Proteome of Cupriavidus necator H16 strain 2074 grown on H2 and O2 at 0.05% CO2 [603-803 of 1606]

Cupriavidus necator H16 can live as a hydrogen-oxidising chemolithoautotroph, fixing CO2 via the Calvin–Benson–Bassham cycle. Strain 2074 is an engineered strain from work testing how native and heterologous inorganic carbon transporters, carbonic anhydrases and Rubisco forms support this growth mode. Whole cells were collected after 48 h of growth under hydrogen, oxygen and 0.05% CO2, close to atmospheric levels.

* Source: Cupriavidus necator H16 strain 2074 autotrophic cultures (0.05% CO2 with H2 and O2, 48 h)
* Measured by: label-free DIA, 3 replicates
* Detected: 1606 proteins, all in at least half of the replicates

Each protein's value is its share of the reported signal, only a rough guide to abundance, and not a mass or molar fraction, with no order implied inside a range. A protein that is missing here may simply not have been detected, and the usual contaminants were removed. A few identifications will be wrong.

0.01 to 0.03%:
gene name,protein
abmC,Putative enoyl-CoA hydratase/isomerase
abmG,2-Aminobenzoate-CoA ligase
accA,Acetyl-coenzyme A carboxylase carboxyl transferase subunit alpha
accD,Acetyl-coenzyme A carboxylase carboxyl transferase subunit beta
acoA,"Acetoin:2,6-dichlorophenolindophenol oxidoreductase subunit alpha"
acoC,Dihydrolipoyllysine-residue acetyltransferase component of acetoin cleaving system
ahpD,Alkyl hydroperoxide reductase AhpD
argE1,Acetylornithine deacetylase
aroC,Chorismate synthase
bamE,Outer membrane protein assembly factor BamE
cpaB2,Flp pilus assembly protein CpaB
cpaC2,"Flp pilus assembly protein, secretin"
cydA1,Bd-type quinol oxidase subunit II
cysK1,Cysteine synthase
cysP,"ABC-type transporter, periplasmic component: SulT family"
dadA6,D-amino-acid dehydrogenase
dapB,4-hydroxy-tetrahydrodipicolinate reductase
dapE,Succinyl-diaminopimelate desuccinylase
dbpA,ATP-dependent RNA helicase
ddl,D-alanine--D-alanine ligase
der,GTPase Der
dfp,Coenzyme A biosynthesis bifunctional protein CoaBC
dld,D-Lactate dehydrogenase (Cytochrome)
dnaE1,DNA polymerase III subunit alpha
dnaJ,Chaperone protein DnaJ
dxr,1-deoxy-D-xylulose 5-phosphate reductoisomerase
engB,Probable GTP-binding protein EngB
fabZ,3-hydroxyacyl-[acyl-carrier-protein] dehydratase FabZ
fdoH,Formate dehydrogenase beta subunit
ffh,Signal recognition particle protein
fimV,Tfp pilus assembly protein FimV
fur,Ferric uptake regulation protein
galE,UDP-glucose 4-epimerase
gcdH,Glutaryl-CoA dehydrogenase
glcE,"2-Hydroxy-acid oxidase, FAD-binding subunit"
gutQ,Predicted sugar phosphate isomerase involved in capsule formation
H16_A0139,Ferritin-like domain-containing protein
H16_A0172,"Acyl-CoA dehydrogenase, short-chain specific"
H16_A0176,Glutathione S-transferase
H16_A0333,Rhodanese-related sulfurtransferase
H16_A0361,Putative fumarylacetoacetat hydroxylase
H16_A0381,Nucleotide-binding protein H16_A0381
H16_A0388,Lipopolysaccharide export system ATP-binding protein LptB
H16_A0446,Hypothetical membrane spanning protein
H16_A0461,3-hydroxyacyl-CoA dehydrogenase
H16_A0492,Phospholipid-binding protein
H16_A0510,Predicted phosphotransferase to Ser/Thr protein kinases
H16_A0743,Short chain dehydrogenase
H16_A0922,2-Polyprenyl-6-methoxyphenol hydroxylase or related FAD-dependent oxidoreductase
H16_A0976,"Transcriptional regulator, ArsR-family"
H16_A0978,Tad domain-containing protein
H16_A0990,Outer membrane protein and related peptidoglycan-associated (Lipo)proteins
H16_A1014,Adenine deaminase
H16_A1091,FadE2-like Acyl-CoA dehydrogenase (ACAD)
H16_A1098,Glutathione hydrolase proenzyme
H16_A1107,Zinc-carboxypeptidase
H16_A1312,Lysophospholipase
H16_A1314,CBS domain-containing protein
H16_A1328,"TRAP-type transporter, periplasmic component"
H16_A1368,Exonuclease III
H16_A1533,Putative NADP-dependent oxidoreductase yncB
H16_A1676,NADPH-dependent FMN reductase
H16_A2036,"Membrane protease subunits, stomatin/prohibitin homologs"
H16_A2161,"Universal stress protein, UspA family"
H16_A2162,Probable extra-cytoplasmic solute receptor
H16_A2213,Non-heme haloperoxidase
H16_A2231,Acetolactate synthase large subunit
H16_A2267,Aspartate/tyrosine/aromatic aminotransferase
H16_A2290,Acyl carrier protein phosphodiesterase
H16_A2291,Probable enoyl-CoA hydratase
H16_A2362,Ancillary SecYEG translocon subunit
H16_A2394,Thioredoxin
H16_A2491,DUF262 domain-containing protein
H16_A2496,"Amidase related to nicotinamidase,Isochorismatase family"
H16_A2637,Hypothetical membrane associated protein
H16_A2660,"Putative translation initiation inhibitor (Endoribonuclease), YjgF-family"
H16_A2779,Probable extra-cytoplasmic solute receptor
H16_A2783,Predicted acyl-CoA transferase/carnitine dehydratase
H16_A2819,Alkyl hydroperoxide reductase C
H16_A2895,Nucleoside-diphosphate-sugar epimerase
H16_A2899,Nucleoside-diphosphate-sugar epimerase
H16_A2998,DUF934 domain-containing protein
H16_A3125,Glutathione S-transferase
H16_A3132,Response regulator containing an atypical phosphorylation pocket
H16_A3163,"Transcriptional regulator, Exoribonuclease II-family"
H16_A3164,Predicted short chain dehydrogenase
H16_A3177,Outer membrane lipoprotein
H16_A3441,Penicillin-binding protein 1A
H16_A3451,Cytochrome c553
H16_A3593,Enoyl-CoA hydratase
H16_A3614,Cytochrome c555
H16_B0102,Ferredoxin--NADP(+) reductase
H16_B0177,Dodecin domain-containing protein
H16_B0314,"Transcriptional regulator, GntR-family"
H16_B0701,UPF0229 protein H16_B0701
H16_B0754,"Transcriptional regulator, LuxR-family"
H16_B0946,Predicted iron-dependent peroxidase
H16_B1103,Putative phospholipid-binding protein
H16_B1190,3-hydroxyisobutyrate dehydrogenase
H16_B1192,Acyl-CoA dehydrogenase
H16_B1280,Probable extra-cytoplasmic solute receptor
H16_B1405,CMD domain-containing protein
H16_B1596,DUF1688 family protein
H16_B1639,Predicted pyridoxal phosphate-dependent enzyme apparently involved in regulation of cell wall biogen
H16_B1721,Periplasmic glucan biosynthesis protein
H16_B1732,Short chain dehydrogenase
H16_B2201,PelD_GGDEF domain-containing protein
H16_B2256,H-NS-like DNA-binding protein
H16_B2391,AAA domain-containing protein
hfq,RNA-binding protein Hfq
hisF,Imidazole glycerol phosphate synthase subunit HisF
hisH,Imidazole glycerol phosphate synthase subunit HisH
hoxJ,Histidine kinase
hoxK,Uptake hydrogenase small subunit
hoxQ,Hydrogenase expression/formation protein HoxQ
hpf,Ribosome hibernation promoting factor
hscA,Chaperone protein HscA homolog
hslV,ATP-dependent protease subunit HslV
hutG1,N-Formylglutamate amidohydrolase
hyi2,Hydroxypyruvate isomerase
hypF1,Carbamoyltransferase HypF homolog
ibpA2,"Molecular chaperone, HSP20 family"
ilvH,Acetolactate synthase small subunit
infC,Translation initiation factor IF-3
ispH,4-hydroxy-3-methylbut-2-enyl diphosphate reductase
kbl,2-amino-3-ketobutyrate coenzyme A ligase
lepA,Elongation factor 4
leuB3,3-isopropylmalate dehydrogenase
leuD,3-isopropylmalate dehydratase small subunit
livG1,"ABC-type transporter, ATPase component: HAAT family"
lptD,LPS-assembly protein LptD
lpxD,UDP-3-O-acylglucosamine N-acyltransferase
lysA2,Diaminopimelate decarboxylase
metC,Cystathionine beta-lyase
metH,Methionine synthase
mhpD2,2-Oxopent-4-enoate hydratase
miaB,tRNA-2-methylthio-N(6)-dimethylallyladenosine synthase
mnmG,tRNA uridine 5-carboxymethylaminomethyl modification enzyme MnmG
nadA,Quinolinate synthase
nadC,Nicotinate-nucleotide diphosphorylase (carboxylating)
narJ,Respiratory nitrate reductase subunit
nfnB1,Putative NADH dehydrogenase/NAD(P)H nitroreductase H16_A1142
norA2,NorA2 protein (NorA2)
nppD,Putative 2-nitropropane dioxygenase
nrdJ,Vitamin B12-dependent ribonucleotide reductase
ntrX,"Response regulator containing a Fis-type DNA-binding domain, NtrX"
nuoB,NADH-quinone oxidoreductase subunit B
nuoL,NADH dehydrogenase chain L
nusB,Transcription antitermination protein NusB
ohr,Organic hydroperoxide resistance protein
parA2,ATPase involved in chromosome partitioning
parB,Putative partitioning protein
parE,DNA topoisomerase 4 subunit B
phaZ1,Intracellular poly(3-hydroxybutyrate) depolymerase
phcA,"Transcriptional regulator, LysR-family"
phcB,SAM-dependent methyltransferase
PHG231,Pribosyltran domain-containing protein
PHG234,DUF2249 domain-containing protein
PHG264,Hemerythrin domain-containing protein
pilB,Type IV pilus assembly protein PilB
pilT,Type IV pilus twitching motility protein PilT
pncB,Nicotinate phosphoribosyltransferase
ppiA,Peptidyl-prolyl cis-trans isomerase
ppx,Exopolyphosphatase
prpE,Propionate-CoA ligase
purT,Formate-dependent phosphoribosylglycinamide formyltransferase
purU,Formyltetrahydrofolate deformylase
pxpA,5-oxoprolinase subunit A
pyk2,Pyruvate kinase
pyrC,Dihydroorotase
pyrD,Dihydroorotate dehydrogenase (quinone)
queC,7-cyano-7-deazaguanine synthase
rfaF2,ADP-heptose:LPS heptosyltransferase II
rfaF3,ADP-heptose:LPS heptosyltransferase III
ribC,Riboflavin synthase alpha chain
rimO,Ribosomal protein uS12 methylthiotransferase RimO
rpiA,Ribose-5-phosphate isomerase A
rplT,Large ribosomal subunit protein bL20
rpmD,Large ribosomal subunit protein uL30
rpmE2,Large ribosomal subunit protein bL31B
rpmF,Large ribosomal subunit protein bL32
rpsT,30S ribosomal protein S20
sco2,"Cytochrome oxidase assembly protein, Sco1/SenC family"
secY,Protein translocase subunit SecY
selD,"Selenide, water dikinase"
serA1,D-3-Phosphoglycerate dehydrogenase
serA4,D-3-phosphoglycerate dehydrogenase
serB2,Phosphoserine phosphatase
serC,Phosphoserine aminotransferase
suhB,Inositol-1-monophosphatase
thiE,Thiamine monophosphate synthase
thrB,Homoserine kinase
tpiA,Triosephosphate isomerase
trpA,Tryptophan synthase alpha chain
trpE,Anthranilate synthase component 1
ubiE,Ubiquinone/menaquinone biosynthesis C-methyltransferase UbiE
ubiV,Ubiquinone biosynthesis protein UbiV
ugpC,sn-glycerol-3-phosphate import ATP-binding protein UgpC
upp,Uracil phosphoribosyltransferase
uvrD2,DNA helicase
zwf3,Glucose-6-phosphate 1-dehydrogenase